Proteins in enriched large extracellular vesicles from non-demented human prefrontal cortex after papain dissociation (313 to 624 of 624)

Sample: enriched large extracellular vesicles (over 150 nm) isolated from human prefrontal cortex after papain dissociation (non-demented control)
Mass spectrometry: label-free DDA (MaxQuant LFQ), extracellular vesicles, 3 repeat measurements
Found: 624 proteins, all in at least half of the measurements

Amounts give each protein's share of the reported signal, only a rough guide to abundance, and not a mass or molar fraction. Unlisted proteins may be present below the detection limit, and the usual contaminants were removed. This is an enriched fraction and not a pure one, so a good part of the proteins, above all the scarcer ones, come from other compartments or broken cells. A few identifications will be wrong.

Symbol,Abundance (ppm),Seen in,Annotated in
HSPA2,270,3/3,cytoplasm and cytoskeleton
PPP1R7,270,3/3,nucleus
WARS1,270,3/3,cytoplasm
PRKAR2A,260,3/3,cytoplasm and cell membrane
IGHA1,260,3/3,secreted and cell membrane
PRNP,260,3/3,cell membrane and Golgi
PTPA,260,3/3,cytoplasm and nucleus
NHERF1,260,3/3,cytoplasm and apical cell membrane
ADD3,260,3/3,cytoplasm and cytoskeleton
JUP,260,3/3,cell junction and adherens junction
AP2M1,260,3/3,cell membrane and membrane
CD200,260,3/3,cell membrane
CCT8,240,3/3,cytoplasm and cytoskeleton
CYFIP2/CYFIP1,240,3/3,cytoplasm and nucleus
ARPC1A,240,3/3,cytoplasm and cytoskeleton
HSPA12A,240,3/3,cytoplasm and nucleus
LAP3,240,3/3,cytoplasm
CPNE3,240,3/3,nucleus and cytoplasm
GSR,240,3/3,mitochondrion and cytoplasm
FKBP4,240,3/3,cytoplasm and cytosol
DSP,240,3/3,cell junction and desmosome
GGCT,230,3/3,
RAB5B/RAB5A,230,3/3,cell membrane and early endosome membrane
ACTR2,230,3/3,cytoplasm and cytoskeleton
ABAT,220,3/3,mitochondrion
AK1,220,3/3,cytoplasm
NRN1,220,3/3,cell membrane and synapse
SARS1,220,3/3,cytoplasm and nucleus
PRDX3,220,3/3,mitochondrion and cytoplasm
SEPTIN6,220,3/3,cytoplasm and cytoskeleton
EEF1A2,220,3/3,endoplasmic reticulum
PAICS,220,3/3,
C3,220,3/3,secreted and cell surface
PPA1,220,3/3,cytoplasm
RAB3C,220,3/3,cell membrane
PADI2,220,3/3,cytoplasm
NAXE,220,3/3,mitochondrion and secreted
PCBP1,210,3/3,nucleus and cytoplasm
KRAS,210,3/3,cell membrane and endomembrane system
KBTBD11,210,3/3,
RTN1,210,3/3,endoplasmic reticulum and Golgi
RAP1GDS1,210,3/3,cytoplasm and cytosol
GLOD4,210,3/3,mitochondrion
TTYH1,210,3/3,cell membrane
VDAC1,210,3/3,mitochondrion and cell membrane
NEGR1,200,3/3,cell membrane
AQP1,200,3/3,cell membrane
PLPP3,200,3/3,cell membrane and basolateral cell membrane
LSAMP,200,3/3,cell membrane
GNPDA1,200,3/3,cytoplasm
NTM,200,3/3,cell membrane
PSMA5,190,3/3,cytoplasm and nucleus
FDPS,190,3/3,cytoplasm
DDB1,190,3/3,cytoplasm and nucleus
SIRT2,190,3/3,nucleus and cytoplasm
CSRP1,190,3/3,nucleus
FASN,190,3/3,cytoplasm and melanosome
GSTM4/GSTM1,190,3/3,cytoplasm
CYB5R3,190,3/3,endoplasmic reticulum and mitochondrion
CADM4,190,3/3,membrane
PCSK1N,190,3/3,secreted and Golgi
ARPC4,180,3/3,cytoplasm and cytoskeleton
NRCAM,180,3/3,cell membrane and cell projection
PDCD6IP,180,3/3,cytoplasm and cytosol
HP,180,3/3,secreted
SNCA,180,3/3,cytoplasm and membrane
PGLS,180,3/3,cytoplasm
MOG,180,3/3,cell membrane
GLO1,180,3/3,
S100A13,170,3/3,cytoplasm and secreted
TRIM2,170,3/3,cytoplasm
ARPC2,170,3/3,cytoplasm and cytoskeleton
RHOB,170,3/3,late endosome membrane and cell membrane
HSP90B1,170,3/3,endoplasmic reticulum and sarcoplasmic reticulum lumen
STOM,170,3/3,cell membrane and cytoplasm
ATP6V1D,170,3/3,membrane and cytoplasmic vesicle
FH,170,3/3,mitochondrion and cytoplasm
PGM2L1,170,3/3,cytoplasm and cytosol
PHYHIPL,170,3/3,
ATP5F1A,170,3/3,mitochondrion and cell membrane
VDAC2,170,3/3,mitochondrion and membrane
PYGM,170,3/3,
ALDH4A1,170,3/3,mitochondrion
ACAT2,170,3/3,cytoplasm and cytosol
PSMA6,170,3/3,cytoplasm and nucleus
CRYL1,160,3/3,cytoplasm
MPI,160,3/3,cytoplasm
WDR1,160,3/3,cytoplasm and cytoskeleton
CALB1,160,3/3,
SET/SETSIP,160,3/3,cytoplasm and cytosol
CD38,160,3/3,cell surface and membrane
HNRNPK,160,3/3,cytoplasm and nucleus
ADD2,160,3/3,cytoplasm and cytoskeleton
DPP3,160,3/3,cytoplasm and cytosol
DECR1,150,3/3,mitochondrion
APOD,150,3/3,secreted
EPB41L2,150,3/3,cytoplasm and cytoskeleton
TXNL1,150,3/3,cytoplasm and nucleus
ADH5,150,3/3,cytoplasm
PAFAH1B2,150,2/3,cytoplasm
NT5E,150,3/3,cell membrane
PFKP,150,3/3,cytoplasm
RAP2A/RAP2C,150,3/3,midbody and cell projection
PEPD,150,3/3,
NDRG4,150,3/3,cytoplasm and cytosol
BDH2,150,3/3,cytoplasm
NEFL,150,3/3,cell projection and axon
CADM2,140,3/3,cell membrane and synapse
TSN,140,3/3,cytoplasm and nucleus
SLC44A1,140,3/3,cell membrane and mitochondrion
SEPTIN9,140,3/3,cytoplasm and cytoskeleton
RAB35,140,3/3,cell membrane and membrane
CTNNA2,140,3/3,cell membrane and cytoplasm
LTA4H,140,3/3,cytoplasm
RHOG,140,3/3,cell membrane
OXR1,140,3/3,mitochondrion
CRYAB,140,3/3,cytoplasm and nucleus
UQCRC2,140,3/3,mitochondrion
DPP10,140,3/3,cell membrane
PRKAR2B,140,3/3,cytoplasm and cell membrane
PSMB2,140,3/3,cytoplasm and nucleus
ACLY,140,3/3,cytoplasm and cytosol
NCALD,130,3/3,
ACTR1A,130,3/3,cytoplasm and cytoskeleton
CAPN1,130,3/3,cytoplasm and cell membrane
RPSA,130,3/3,cell membrane and cytoplasm
APOA1,130,3/3,secreted
CLU,130,3/3,secreted and cytoplasm
ATP1B3,130,3/3,apical cell membrane and basolateral cell membrane
PAFAH1B1,130,3/3,cytoplasm and cytoskeleton
PRKACA/PRKACB,130,3/3,cytoplasm and cell membrane
PLS3,130,3/3,cytoplasm
FABP5,130,3/3,cytoplasm and nucleus
CTNNB1,130,2/3,cytoplasm and nucleus
APOE,120,3/3,secreted and extracellular space
ME1,120,3/3,cytoplasm
PREP,120,3/3,cytoplasm
CANX,120,3/3,endoplasmic reticulum and mitochondrion
FABP3,120,3/3,cytoplasm
NCS1,120,3/3,Golgi and postsynaptic density
GNB5,120,3/3,membrane
ACO1,120,3/3,cytoplasm and cytosol
VIM/DES,110,3/3,cytoplasm and cytoskeleton
TMT1A,110,3/3,lipid droplet and endoplasmic reticulum
HPX,110,3/3,secreted
RPH3A,110,3/3,cytoplasmic vesicle and secretory vesicle
FGB,110,3/3,secreted
EZR,110,3/3,apical cell membrane and cell projection
TPM4/TPM2,110,3/3,cytoplasm and cytoskeleton
HAGH,110,3/3,mitochondrion and cytoplasm
PPP2CA/PPP2CB,110,3/3,cytoplasm and nucleus
CDH13,110,3/3,cell membrane and cytoplasm
VAT1,110,3/3,cytoplasm and mitochondrion
ORM1,110,3/3,secreted
PSMA1,110,3/3,cytoplasm and nucleus
NIF3L1,110,3/3,cytoplasm and nucleus
PPP1CA/PPP1CC/PPP1CB,110,3/3,cytoplasm and nucleus
SLC17A7,110,3/3,cytoplasmic vesicle and secretory vesicle
NARS1,110,3/3,cytoplasm
PCBP2,110,3/3,nucleus and cytoplasm
CRYZ,100,3/3,cytoplasm
GSS,100,3/3,
HLA-B,100,2/3,cell membrane and endoplasmic reticulum
GNG4,100,3/3,cell membrane
EPHX1,100,3/3,microsome membrane and endoplasmic reticulum
AP1B1,100,3/3,Golgi and cytoplasmic vesicle
MAT2A,100,3/3,
AKAP12,100,3/3,cytoplasm and cell cortex
ATP2A2/ATP2A3,100,3/3,endoplasmic reticulum and sarcoplasmic reticulum membrane
PITHD1,97,3/3,cytoplasm
CCT7,97,3/3,cytoplasm
PAFAH1B3,96,3/3,cytoplasm
KCTD12,96,3/3,presynaptic cell membrane and postsynaptic cell membrane
TPP1,95,3/3,lysosome and melanosome
P4HB,95,3/3,endoplasmic reticulum and melanosome
UQCRC1,94,3/3,mitochondrion
LAMP2,94,3/3,lysosome and endosome membrane
AGT,94,3/3,secreted
MAP6,93,3/3,cytoplasm and cytoskeleton
MAPRE3,92,3/3,cytoplasm and cytoskeleton
ASAH1,92,3/3,
BLVRA,92,3/3,cytoplasm and cytosol
NDRG3,92,3/3,
ATIC,91,3/3,cytoplasm and cytosol
IDH2,91,3/3,mitochondrion
CAPZA1,89,3/3,cytoplasm and cytoskeleton
STIP1,88,3/3,cytoplasm and nucleus
PDXK,87,3/3,cytoplasm and cytosol
GMFB,86,2/3,
PSMB5,85,3/3,cytoplasm and nucleus
ITGAV,85,3/3,cell membrane and cell junction
PLCD1,85,3/3,
CORO1A,85,3/3,cytoplasm and cytoskeleton
CADPS,85,3/3,synapse and cytoplasmic vesicle
USP14,83,3/3,cytoplasm and cell membrane
LGALS3BP,83,3/3,secreted and extracellular space
PSMA4,83,3/3,cytoplasm and nucleus
CNTFR,82,3/3,cell membrane
FABP7,81,3/3,cytoplasm
ITGB1,81,3/3,cell membrane and cell projection
GNAZ,81,3/3,membrane
GPX1,80,3/3,cytoplasm and mitochondrion
FLNA,80,3/3,cytoplasm and cell cortex
FLOT2,79,3/3,cell membrane and membrane
IDH1,78,2/3,cytoplasm and cytosol
PDCD6,78,3/3,endoplasmic reticulum and cytoplasmic vesicle
CP,78,3/3,secreted
NECAB2,77,3/3,cytoplasm and cell projection
PTPN11,77,3/3,cytoplasm and nucleus
PSMB3,77,3/3,cytoplasm and nucleus
CCT2,76,3/3,cytoplasm
NAPG,76,3/3,membrane and Golgi
MYADM,76,3/3,membrane
GNA13,75,3/3,cell membrane and melanosome
AGL,75,3/3,cytoplasm
LANCL2,74,2/3,nucleus and cytoplasm
PNP,73,3/3,cytoplasm
DSTN,72,3/3,
PSMA2,72,3/3,cytoplasm and nucleus
HSPA4L,70,3/3,cytoplasm and nucleus
IPO5,70,3/3,cytoplasm and nucleus
PPP5C,69,2/3,nucleus and cytoplasm
ATP6V1F,69,3/3,cytoplasmic vesicle and secretory vesicle
RFTN2,69,3/3,cell membrane
FGG,68,3/3,secreted
TOLLIP,68,3/3,cytoplasm and endosome
DLD,67,3/3,mitochondrion and nucleus
SCARB2,67,2/3,lysosome
AZGP1,67,3/3,secreted
GARS1,66,3/3,cytoplasm and cell projection
KPNB1,66,3/3,cytoplasm and nucleus
PLSCR4,66,3/3,cell membrane and nucleus
RAB18,65,3/3,endoplasmic reticulum and Golgi
PPT1,63,3/3,lysosome and secreted
TBC1D24,63,3/3,cell membrane and cytoplasm
PAIP1,62,3/3,cytoplasm
HDHD2,62,3/3,
CAB39,62,3/3,cytoplasm
NIT2,61,3/3,cytoplasm
EHD3/EHD1,61,3/3,recycling endosome membrane and cell membrane
VDAC3,60,2/3,mitochondrion and membrane
MYH9/MYH14/MYH11,60,2/3,cytoplasm and cytoskeleton
ACTN1,60,3/3,cytoplasm and cytoskeleton
SLC6A1,58,2/3,cell membrane and presynapse
MAOB,58,3/3,mitochondrion
PGP,57,3/3,
MAPRE2,56,2/3,cytoplasm and cytoskeleton
VCL,56,3/3,cell membrane and cell junction
SV2A,55,2/3,presynapse and cytoplasmic vesicle
ALCAM,55,2/3,cell membrane and cell projection
RBP1,54,3/3,cytoplasm and lipid droplet
DCLK1,53,3/3,
NDUFS1,53,3/3,mitochondrion
F3,52,2/3,membrane and secreted
CCT4,52,2/3,cytoplasm and melanosome
ANP32B/ANP32A,52,3/3,nucleus and cytoplasm
HSPB1,52,3/3,cytoplasm and nucleus
MAPK3,51,3/3,cytoplasm and nucleus
NAP1L4,50,3/3,nucleus and cytoplasm
NCKAP1,50,3/3,cell membrane and cell projection
ARG1,49,3/3,cytoplasm and cytoplasmic granule
AK3,49,3/3,mitochondrion
ARHGDIB,49,2/3,cytoplasm and cytosol
PREPL,49,3/3,cytoplasm and cytosol
MAOA,49,2/3,mitochondrion
TCP1,48,3/3,cytoplasm and cytosol
EPB41L1,48,2/3,cytoplasm and cytoskeleton
EEF2,48,2/3,cytoplasm and nucleus
CD99L2,47,3/3,cell membrane and cell junction
ACOT1/ACOT2/ACOT6,47,3/3,cytoplasm and cytosol
ECH1,46,2/3,mitochondrion and peroxisome
GRM3,45,2/3,cell membrane
CD82,45,3/3,cell membrane and cytoplasmic vesicle
PSMB1,44,2/3,cytoplasm and nucleus
PDE2A,44,3/3,cell membrane and mitochondrion
SNCG,44,3/3,cytoplasm and perinuclear region
GNB4,43,2/3,
OXCT1,43,2/3,mitochondrion
RGS7/RGS6,43,3/3,cytoplasm and cytosol
ATP2B3,41,3/3,cell membrane and presynaptic cell membrane
OGA,40,2/3,nucleus and cytoplasm
IRGQ,39,2/3,lysosome and cytoplasmic vesicle
RPL6,39,3/3,cytoplasm and cytosol
CHMP4B,38,2/3,cytoplasm and cytosol
RPS8,37,3/3,cytoplasm and membrane
NCL,37,2/3,nucleus and nucleolus
OMG,37,3/3,cell membrane
COPS8,36,2/3,cytoplasm and nucleus
DDT/DDTL,35,2/3,cytoplasm
IGHM,34,2/3,secreted and cell membrane
PALM,33,2/3,cell membrane and cell projection
SULT4A1,33,2/3,cytoplasm
AARS1,33,2/3,cytoplasm and nucleus
ITGB2,33,3/3,cell membrane and membrane raft
HARS1,32,2/3,cytoplasm
TBCB,32,3/3,cytoplasm and cytoskeleton
CPE,31,2/3,cytoplasmic vesicle and secretory vesicle
G6PD,30,2/3,cytoplasm and cytosol
PLXNA1/PLXNA4/PLXNA3,29,2/3,cell membrane
SYT7,28,2/3,cell membrane and presynaptic cell membrane
APEX1,28,2/3,nucleus and nucleolus
CCT5,27,2/3,cytoplasm and cytoskeleton
ICAM5,26,3/3,membrane
EPHA4,26,2/3,cell membrane and cell projection
S100A11,26,2/3,cytoplasm and nucleus
CHL1,25,2/3,cell membrane and secreted
UBA3,24,2/3,
MYH10,23,2/3,cell projection and lamellipodium
CARS1,23,2/3,cytoplasm
S100A14,22,2/3,cytoplasm
XPNPEP1,21,2/3,cytoplasm and cytosol
PITPNA,20,2/3,cytoplasm and nucleus